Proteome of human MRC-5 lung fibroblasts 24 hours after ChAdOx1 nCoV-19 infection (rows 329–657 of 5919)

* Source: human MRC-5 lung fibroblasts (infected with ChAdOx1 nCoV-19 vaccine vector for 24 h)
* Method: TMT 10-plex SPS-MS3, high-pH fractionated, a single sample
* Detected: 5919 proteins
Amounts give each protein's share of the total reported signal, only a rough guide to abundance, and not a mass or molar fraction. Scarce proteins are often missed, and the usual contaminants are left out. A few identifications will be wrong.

| gene name | name | share (%) |
| --- | --- | --- |
| KLC1 | Kinesin light chain 1 | 0.054 |
| RAB1A | Ras-related protein Rab-1A | 0.054 |
| RPL7 | Large ribosomal subunit protein uL30 | 0.054 |
| RANGAP1 | Ran GTPase-activating protein 1 | 0.054 |
| GBE1 | 1,4-alpha-glucan-branching enzyme | 0.054 |
| XPO1 | Exportin-1 | 0.054 |
| GBP1 | Guanylate-binding protein 1 | 0.054 |
| PARK7 | Parkinson disease protein 7 | 0.054 |
| HNRNPD | Heterogeneous nuclear ribonucleoprotein D0 | 0.053 |
| NARS1 | Asparagine--tRNA ligase, cytoplasmic | 0.053 |
| H4C1 | Histone H4 | 0.053 |
| VAPA | Vesicle-associated membrane protein-associated protein A | 0.053 |
| DAB2 | Disabled homolog 2 | 0.053 |
| FUBP1 | Far upstream element-binding protein 1 | 0.053 |
| RTRAF | RNA transcription, translation and transport factor protein | 0.053 |
| HNRNPUL2 | Heterogeneous nuclear ribonucleoprotein U-like protein 2 | 0.053 |
| EEF1B2 | Elongation factor 1-beta | 0.053 |
| SEPTIN7 | Septin-7 | 0.052 |
| NRDC | Nardilysin | 0.052 |
| ATP13A1 | Endoplasmic reticulum transmembrane helix translocase | 0.052 |
| PDLIM7 | PDZ and LIM domain protein 7 | 0.052 |
| INF2 | Inverted formin-2 | 0.052 |
| TCOF1 | Treacle protein | 0.052 |
| AKAP9 | A-kinase anchor protein 9 | 0.052 |
| BZW1 | eIF5-mimic protein 2 | 0.052 |
| RAB3B | Ras-related protein Rab-3B | 0.051 |
| NT5E | 5'-nucleotidase | 0.051 |
| VPS35 | Vacuolar protein sorting-associated protein 35 | 0.051 |
| RPL30 | Large ribosomal subunit protein eL30 | 0.051 |
| LAMC1 | Laminin subunit gamma-1 | 0.051 |
| PARP4 | Protein mono-ADP-ribosyltransferase PARP4 | 0.051 |
| FARSB | Phenylalanine--tRNA ligase beta subunit | 0.051 |
| SEC23IP | SEC23-interacting protein | 0.051 |
| TP53BP1 | TP53-binding protein 1 | 0.051 |
| RPS13 | Small ribosomal subunit protein uS15 | 0.051 |
| TRIP11 | Thyroid receptor-interacting protein 11 | 0.051 |
| GOT2 | Aspartate aminotransferase, mitochondrial | 0.051 |
| NUCB2 | Nucleobindin-2 | 0.051 |
| DHX29 | ATP-dependent RNA helicase DHX29 | 0.05 |
| ALDH18A1 | Delta-1-pyrroline-5-carboxylate synthase | 0.05 |
| RPL14 | Large ribosomal subunit protein eL14 | 0.05 |
| RPL24 | Large ribosomal subunit protein eL24 | 0.05 |
| VASP | Vasodilator-stimulated phosphoprotein | 0.05 |
| PTPN11 | Tyrosine-protein phosphatase non-receptor type 11 | 0.05 |
| UGDH | UDP-glucose 6-dehydrogenase | 0.05 |
| GLUD1 | Glutamate dehydrogenase 1, mitochondrial | 0.05 |
| TGM2 | Protein-glutamine gamma-glutamyltransferase 2 | 0.049 |
| TOP1 | DNA topoisomerase 1 | 0.049 |
| SRP54 | Signal recognition particle subunit SRP54 | 0.049 |
| CDC37 | Hsp90 co-chaperone Cdc37 | 0.049 |
| ITGAV | Integrin alpha-V | 0.049 |
| CSE1L | Exportin-2 | 0.049 |
| TXLNA | Alpha-taxilin | 0.049 |
| ADAR | Double-stranded RNA-specific adenosine deaminase | 0.049 |
| VDAC1 | Non-selective voltage-gated ion channel VDAC1 | 0.049 |
| PAICS | Bifunctional phosphoribosylaminoimidazole carboxylase/phosphoribosylaminoimidazole succinocarboxamide synthetase | 0.049 |
| RPN2 | Dolichyl-diphosphooligosaccharide--protein glycosyltransferase subunit 2 | 0.048 |
| SF3B2 | Splicing factor 3B subunit 2 | 0.048 |
| MIA3 | Transport and Golgi organization protein 1 homolog | 0.048 |
| PREP | Prolyl endopeptidase | 0.048 |
| GART | Trifunctional purine biosynthetic protein adenosine-3 | 0.048 |
| LRRC59 | Leucine-rich repeat-containing protein 59 | 0.048 |
| PSMC5 | 26S proteasome regulatory subunit 8 | 0.048 |
| NNT | NAD(P) transhydrogenase, mitochondrial | 0.048 |
| THRAP3 | Thyroid hormone receptor-associated protein 3 | 0.048 |
| SRRT | Serrate RNA effector molecule homolog | 0.048 |
| PLXNB2 | Plexin-B2 | 0.048 |
| OSBP | Oxysterol-binding protein 1 | 0.048 |
| RAP1GDS1 | Rap1 GTPase-GDP dissociation stimulator 1 | 0.047 |
| HEXB | Beta-hexosaminidase subunit beta | 0.047 |
| STT3A | Dolichyl-diphosphooligosaccharide--protein glycosyltransferase subunit STT3A | 0.047 |
| RACK1 | Small ribosomal subunit protein RACK1 | 0.047 |
| ALCAM | CD166 antigen | 0.047 |
| MARS1 | Methionine--tRNA ligase, cytoplasmic | 0.047 |
| PSME1 | Proteasome activator complex subunit 1 | 0.047 |
| AP1G1 | AP-1 complex subunit gamma-1 | 0.047 |
| RDX | Radixin | 0.047 |
| ABCC1 | Multidrug resistance-associated protein 1 | 0.047 |
| DSTN | Destrin | 0.047 |
| ACSL4 | Long-chain-fatty-acid--CoA ligase 4 | 0.046 |
| RNPEP | Aminopeptidase B | 0.046 |
| UPF1 | Regulator of nonsense transcripts 1 | 0.046 |
| CBR1 | Carbonyl reductase [NADPH] 1 | 0.046 |
| DDX5 | Probable ATP-dependent RNA helicase DDX5 | 0.046 |
| RECQL | ATP-dependent DNA helicase Q1 | 0.046 |
| HNRNPR | Heterogeneous nuclear ribonucleoprotein R | 0.045 |
| FH | Fumarate hydratase, mitochondrial | 0.045 |
| CS | Citrate synthase, mitochondrial | 0.045 |
| ATP6V1A | V-type proton ATPase catalytic subunit A | 0.045 |
| EIF2S3 | Eukaryotic translation initiation factor 2 subunit 3 | 0.045 |
| MYO18A | Unconventional myosin-XVIIIa | 0.045 |
| TJP1 | Tight junction protein 1 | 0.045 |
| DNAJC3 | DnaJ homolog subfamily C member 3 | 0.045 |
| ACIN1 | Apoptotic chromatin condensation inducer in the nucleus | 0.045 |
| DDB1 | DNA damage-binding protein 1 | 0.045 |
| MYO5A | Unconventional myosin-Va | 0.045 |
| EIF3B | Eukaryotic translation initiation factor 3 subunit B | 0.045 |
| RPS6 | Small ribosomal subunit protein eS6 | 0.045 |
| HARS1 | Histidine--tRNA ligase, cytoplasmic | 0.045 |
| SRP72 | Signal recognition particle subunit SRP72 | 0.045 |
| LTA4H | Leukotriene A-4 hydrolase | 0.044 |
| RAD23B | UV excision repair protein RAD23 homolog B | 0.044 |
| RPL23A | Large ribosomal subunit protein uL23 | 0.044 |
| RECK | Reversion-inducing cysteine-rich protein with Kazal motifs | 0.044 |
| HNRNPL | Heterogeneous nuclear ribonucleoprotein L | 0.044 |
| PSMA5 | Proteasome subunit alpha type-5 | 0.044 |
| RNH1 | Ribonuclease inhibitor | 0.044 |
| AHCY | Adenosylhomocysteinase | 0.044 |
| DDX39B | Spliceosome RNA helicase DDX39B | 0.044 |
| RHOA | Transforming protein RhoA | 0.044 |
| TOMM70 | Mitochondrial import receptor subunit TOM70 | 0.044 |
| FILIP1L | Filamin A-interacting protein 1-like | 0.044 |
| NQO1 | NAD(P)H dehydrogenase [quinone] 1 | 0.043 |
| EIF3M | Eukaryotic translation initiation factor 3 subunit M | 0.043 |
| ACADVL | Very long-chain specific acyl-CoA dehydrogenase, mitochondrial | 0.043 |
| WARS1 | Tryptophan--tRNA ligase, cytoplasmic | 0.043 |
| DHX15 | ATP-dependent RNA helicase DHX15 | 0.043 |
| PCYOX1 | Prenylcysteine oxidase 1 | 0.043 |
| FAM114A1 | Protein NOXP20 | 0.043 |
| RPS16 | Small ribosomal subunit protein uS9 | 0.043 |
| GALNT2 | Polypeptide N-acetylgalactosaminyltransferase 2 | 0.043 |
| IDE | Insulin-degrading enzyme | 0.043 |
| OGDH | 2-oxoglutarate dehydrogenase complex component E1 | 0.043 |
| SOD1 | Superoxide dismutase [Cu-Zn] | 0.043 |
| EIF2S2 | Eukaryotic translation initiation factor 2 subunit 2 | 0.043 |
| LMNB2 | Lamin-B2 | 0.043 |
| NMT1 | Glycylpeptide N-tetradecanoyltransferase 1 | 0.043 |
| NBAS | NBAS subunit of NRZ tethering complex | 0.043 |
| MYBBP1A | Myb-binding protein 1A | 0.042 |
| RAB3GAP1 | Rab3 GTPase-activating protein catalytic subunit | 0.042 |
| STOM | Stomatin | 0.042 |
| VAT1 | Synaptic vesicle membrane protein VAT-1 homolog | 0.042 |
| CNN1 | Calponin-1 | 0.042 |
| CRTAP | Cartilage-associated protein | 0.042 |
| CEMIP | Cell migration-inducing and hyaluronan-binding protein | 0.042 |
| PHB2 | Prohibitin-2 | 0.042 |
| PPFIBP1 | Liprin-beta-1 | 0.042 |
| SMCHD1 | Structural maintenance of chromosomes flexible hinge domain-containing protein 1 | 0.042 |
| DNM1L | Dynamin-1-like protein | 0.042 |
| PSMC4 | 26S proteasome regulatory subunit 6B | 0.042 |
| HERC4 | Probable E3 ubiquitin-protein ligase HERC4 | 0.042 |
| IGF2BP1 | Insulin-like growth factor 2 mRNA-binding protein 1 | 0.042 |
| USP14 | Ubiquitin carboxyl-terminal hydrolase 14 | 0.042 |
| HECTD1 | E3 ubiquitin-protein ligase HECTD1 | 0.042 |
| CORO1B | Coronin-1B | 0.042 |
| ALDH9A1 | 4-trimethylaminobutyraldehyde dehydrogenase | 0.042 |
| DGKA | Diacylglycerol kinase alpha | 0.042 |
| H3-3A | Histone H3.3 | 0.042 |
| RPL21 | Large ribosomal subunit protein eL21 | 0.042 |
| GSTM3 | Glutathione S-transferase Mu 3 | 0.042 |
| OPA1 | Dynamin-like GTPase OPA1, mitochondrial | 0.042 |
| PLOD2 | Procollagen-lysine,2-oxoglutarate 5-dioxygenase 2 | 0.042 |
| RAB3GAP2 | Rab3 GTPase-activating protein non-catalytic subunit | 0.042 |
| VPS13C | Intermembrane lipid transfer protein VPS13C | 0.042 |
| ANKFY1 | Rabankyrin-5 | 0.041 |
| PLOD1 | Procollagen-lysine,2-oxoglutarate 5-dioxygenase 1 | 0.041 |
| ERP29 | Endoplasmic reticulum resident protein 29 | 0.041 |
| AKR1A1 | Aldo-keto reductase family 1 member A1 | 0.041 |
| ADSS2 | Adenylosuccinate synthetase isozyme 2 | 0.041 |
| PSMD11 | 26S proteasome non-ATPase regulatory subunit 11 | 0.041 |
| RPL31 | Large ribosomal subunit protein eL31 | 0.041 |
| ERLIN2 | Erlin-2 | 0.041 |
| H1-5 | Histone H1.5 | 0.041 |
| TNPO1 | Transportin-1 | 0.041 |
| NCKAP1 | Nck-associated protein 1 | 0.041 |
| MRC2 | C-type mannose receptor 2 | 0.041 |
| ACTR2 | Actin-related protein 2 | 0.041 |
| CAP2 | Adenylyl cyclase-associated protein 2 | 0.041 |
| STMN1 | Stathmin | 0.041 |
| ARHGAP1 | Rho GTPase-activating protein 1 | 0.041 |
| ATL3 | Atlastin-3 | 0.041 |
| CD109 | CD109 antigen | 0.041 |
| RO60 | RNA-binding protein RO60 | 0.041 |
| KHSRP | Far upstream element-binding protein 2 | 0.041 |
| CSPG4 | Chondroitin sulfate proteoglycan 4 | 0.041 |
| ATXN2L | Ataxin-2-like protein | 0.04 |
| TAOK3 | Serine/threonine-protein kinase TAO3 | 0.04 |
| FAM120A | Constitutive coactivator of PPAR-gamma-like protein 1 | 0.04 |
| UFL1 | E3 UFM1-protein ligase 1 | 0.04 |
| SRPRA | Signal recognition particle receptor subunit alpha | 0.04 |
| OPTN | Optineurin | 0.04 |
| ESD | S-formylglutathione hydrolase | 0.04 |
| MYH11 | Myosin-11 | 0.04 |
| CNOT1 | CCR4-NOT transcription complex subunit 1 | 0.04 |
| IKBIP | Inhibitor of nuclear factor kappa-B kinase-interacting protein | 0.04 |
| USP47 | Ubiquitin carboxyl-terminal hydrolase 47 | 0.04 |
| GSTM2 | Glutathione S-transferase Mu 2 | 0.04 |
| HMGA1 | High mobility group protein HMG-I/HMG-Y | 0.04 |
| PYGL | Glycogen phosphorylase, liver form | 0.04 |
| SLK | STE20-like serine/threonine-protein kinase | 0.039 |
| MAGED2 | Melanoma-associated antigen D2 | 0.039 |
| SHROOM3 | Protein Shroom3 | 0.039 |
| FKBP7 | Peptidyl-prolyl cis-trans isomerase FKBP7 | 0.039 |
| EGFR | Epidermal growth factor receptor | 0.039 |
| ATP5F1C | ATP synthase F(1) complex subunit gamma, mitochondrial | 0.039 |
| SACS | Sacsin | 0.039 |
| ROCK1 | Rho-associated protein kinase 1 | 0.039 |
| AFG3L2 | Mitochondrial inner membrane m-AAA protease component AFG3L2 | 0.039 |
| XPNPEP1 | Xaa-Pro aminopeptidase 1 | 0.039 |
| LTBP1 | Latent-transforming growth factor beta-binding protein 1 | 0.039 |
| RUVBL2 | RuvB-like 2 | 0.039 |
| PSMA3 | Proteasome subunit alpha type-3 | 0.039 |
| HP1BP3 | Heterochromatin protein 1-binding protein 3 | 0.039 |
| PSMD6 | 26S proteasome non-ATPase regulatory subunit 6 | 0.039 |
| ABCE1 | ATP-binding cassette sub-family E member 1 | 0.039 |
| SPATS2L | SPATS2-like protein | 0.039 |
| CARS1 | Cysteine--tRNA ligase, cytoplasmic | 0.039 |
| UGP2 | UTP--glucose-1-phosphate uridylyltransferase | 0.039 |
| RPL8 | Large ribosomal subunit protein uL2 | 0.038 |
| ARFGEF1 | Brefeldin A-inhibited guanine nucleotide-exchange protein 1 | 0.038 |
| ABCF1 | ATP-binding cassette sub-family F member 1 | 0.038 |
| ACTR1A | Alpha-centractin | 0.038 |
| SF3B3 | Splicing factor 3B subunit 3 | 0.038 |
| SPECC1L | Cytospin-A | 0.038 |
| UBA2 | SUMO-activating enzyme subunit 2 | 0.038 |
| COL3A1 | Collagen alpha-1(III) chain | 0.038 |
| UBAP2L | Ubiquitin-associated protein 2-like | 0.038 |
| CNDP2 | Cytosolic non-specific dipeptidase | 0.038 |
| PAFAH1B1 | Platelet-activating factor acetylhydrolase IB subunit beta | 0.038 |
| HGS | Hepatocyte growth factor-regulated tyrosine kinase substrate | 0.038 |
| SMS | Spermine synthase | 0.038 |
| FKBP4 | Peptidyl-prolyl cis-trans isomerase FKBP4 | 0.038 |
| RPS24 | Small ribosomal subunit protein eS24 | 0.038 |
| AHCYL1 | S-adenosylhomocysteine hydrolase-like protein 1 | 0.038 |
| WASHC5 | WASH complex subunit 5 | 0.038 |
| EDC4 | Enhancer of mRNA-decapping protein 4 | 0.038 |
| PFKL | ATP-dependent 6-phosphofructokinase, liver type | 0.038 |
| TFRC | Transferrin receptor protein 1 | 0.038 |
| RSU1 | Ras suppressor protein 1 | 0.038 |
| PAPSS2 | Bifunctional 3'-phosphoadenosine 5'-phosphosulfate synthase 2 | 0.037 |
| TRPA1 | Transient receptor potential cation channel subfamily A member 1 | 0.037 |
| MAP2K2 | Dual specificity mitogen-activated protein kinase kinase 2 | 0.037 |
| PTPN1 | Tyrosine-protein phosphatase non-receptor type 1 | 0.037 |
| USP5 | Ubiquitin carboxyl-terminal hydrolase 5 | 0.037 |
| PAK2 | Serine/threonine-protein kinase PAK 2 | 0.037 |
| SH3GL1 | Endophilin-A2 | 0.037 |
| TUBB4B | Tubulin beta-4B chain | 0.037 |
| DPP3 | Dipeptidyl peptidase 3 | 0.037 |
| MAPK1 | Mitogen-activated protein kinase 1 | 0.037 |
| RIC8A | Chaperone Ric-8A | 0.037 |
| EIF5 | Eukaryotic translation initiation factor 5 | 0.037 |
| DIAPH1 | Protein diaphanous homolog 1 | 0.037 |
| AP2A2 | AP-2 complex subunit alpha-2 | 0.037 |
| NF1 | Neurofibromin | 0.037 |
| RAB7A | Ras-related protein Rab-7a | 0.037 |
| BIRC6 | Dual E2 ubiquitin-conjugating enzyme/E3 ubiquitin-protein ligase BIRC6 | 0.037 |
| NUP93 | Nuclear pore complex protein Nup93 | 0.037 |
| PEBP1 | Phosphatidylethanolamine-binding protein 1 | 0.037 |
| ATAD3A | ATPase family AAA domain-containing protein 3A | 0.037 |
| PSMA1 | Proteasome subunit alpha type-1 | 0.037 |
| POR | NADPH--cytochrome P450 reductase | 0.037 |
| RBMX | RNA-binding motif protein, X chromosome | 0.037 |
| GEMIN5 | Gem-associated protein 5 | 0.037 |
| RPS9 | Small ribosomal subunit protein uS4 | 0.037 |
| DYNC1I2 | Cytoplasmic dynein 1 intermediate chain 2 | 0.037 |
| PSMA4 | Proteasome subunit alpha type-4 | 0.037 |
| HNRNPUL1 | Heterogeneous nuclear ribonucleoprotein U-like protein 1 | 0.037 |
| HDGF | Hepatoma-derived growth factor | 0.037 |
| SNRNP70 | U1 small nuclear ribonucleoprotein 70 kDa | 0.037 |
| CD2AP | CD2-associated protein | 0.036 |
| XPO7 | Exportin-7 | 0.036 |
| ERBIN | Erbin | 0.036 |
| CHORDC1 | Cysteine and histidine-rich domain-containing protein 1 | 0.036 |
| SRP68 | Signal recognition particle subunit SRP68 | 0.036 |
| IARS2 | Isoleucine--tRNA ligase, mitochondrial | 0.036 |
| EIF3F | Eukaryotic translation initiation factor 3 subunit F | 0.036 |
| ARHGEF12 | Rho guanine nucleotide exchange factor 12 | 0.036 |
| COPS2 | COP9 signalosome complex subunit 2 | 0.036 |
| ANXA11 | Annexin A11 | 0.036 |
| DCTN2 | Dynactin subunit 2 | 0.036 |
| CHD4 | Chromodomain-helicase-DNA-binding protein 4 | 0.036 |
| RSL1D1 | Ribosomal L1 domain-containing protein 1 | 0.036 |
| PRDX5 | Peroxiredoxin-5, mitochondrial | 0.036 |
| PXDN | Peroxidasin homolog | 0.036 |
| STRAP | Serine-threonine kinase receptor-associated protein | 0.036 |
| MAPRE1 | Microtubule-associated protein RP/EB family member 1 | 0.036 |
| PDLIM5 | PDZ and LIM domain protein 5 | 0.036 |
| GALNT5 | Polypeptide N-acetylgalactosaminyltransferase 5 | 0.036 |
| PGM1 | Phosphoglucomutase-1 | 0.036 |
| G3BP1 | Ras GTPase-activating protein-binding protein 1 | 0.036 |
| RAD50 | DNA repair protein RAD50 | 0.036 |
| MAN2A1 | Alpha-mannosidase 2 | 0.036 |
| IDH2 | Isocitrate dehydrogenase [NADP], mitochondrial | 0.035 |
| HOOK3 | Protein Hook homolog 3 | 0.035 |
| DDX19A | ATP-dependent RNA helicase DDX19A | 0.035 |
| SH3BGRL3 | SH3 domain-binding glutamic acid-rich-like protein 3 | 0.035 |
| PHLDB1 | Pleckstrin homology-like domain family B member 1 | 0.035 |
| PCNA | Proliferating cell nuclear antigen | 0.035 |
| SUCLG2 | Succinate--CoA ligase [GDP-forming] subunit beta, mitochondrial | 0.035 |
| MAT2A | S-adenosylmethionine synthase isoform type-2 | 0.035 |
| ANXA7 | Annexin A7 | 0.035 |
| DDX21 | Nucleolar RNA helicase 2 | 0.035 |
| NIT2 | Omega-amidase NIT2 | 0.035 |
| PHGDH | D-3-phosphoglycerate dehydrogenase | 0.035 |
| VDAC2 | Non-selective voltage-gated ion channel VDAC2 | 0.035 |
| CTPS1 | CTP synthase 1 | 0.035 |
| EPG5 | Ectopic P granules protein 5 homolog | 0.035 |
| HIP1 | Huntingtin-interacting protein 1 | 0.035 |
| COL6A1 | Collagen alpha-1(VI) chain | 0.035 |
| ARPC2 | Actin-related protein 2/3 complex subunit 2 | 0.035 |
| WDR44 | WD repeat-containing protein 44 | 0.035 |
| EIF2A | Eukaryotic translation initiation factor 2A | 0.034 |
| CUL3 | Cullin-3 | 0.034 |
| PPP1CA | Serine/threonine-protein phosphatase PP1-alpha catalytic subunit | 0.034 |
| GLO1 | Lactoylglutathione lyase | 0.034 |
| HBS1L | HBS1-like protein | 0.034 |
| BSG | Basigin | 0.034 |
| ARFGAP3 | ADP-ribosylation factor GTPase-activating protein 3 | 0.034 |
| RPL15 | Large ribosomal subunit protein eL15 | 0.034 |
| BCLAF1 | Bcl-2-associated transcription factor 1 | 0.034 |
| CUL5 | Cullin-5 | 0.034 |
| FKBP9 | Peptidyl-prolyl cis-trans isomerase FKBP9 | 0.034 |
| EIF2AK4 | eIF-2-alpha kinase GCN2 | 0.034 |
| ENAH | Protein enabled homolog | 0.034 |
| DNAJC7 | DnaJ homolog subfamily C member 7 | 0.034 |
| EXOC2 | Exocyst complex component 2 | 0.034 |
| SF3A1 | Splicing factor 3A subunit 1 | 0.034 |
| GLOD4 | Glyoxalase domain-containing protein 4 | 0.034 |
| FBN1 | Fibrillin-1 | 0.034 |
| SCRN1 | Secernin-1 | 0.034 |
| PSMA7 | Proteasome subunit alpha type-7 | 0.034 |
| HM13 | Signal peptide peptidase | 0.034 |
| ABCC4 | ATP-binding cassette sub-family C member 4 | 0.034 |
| MYDGF | Myeloid-derived growth factor | 0.034 |
| STXBP3 | Syntaxin-binding protein 3 | 0.034 |
| CAPZA1 | F-actin-capping protein subunit alpha-1 | 0.034 |
| LETM1 | Mitochondrial proton/calcium exchanger protein | 0.033 |
| TRIM25 | E3 ubiquitin/ISG15 ligase TRIM25 | 0.033 |
| EXOC4 | Exocyst complex component 4 | 0.033 |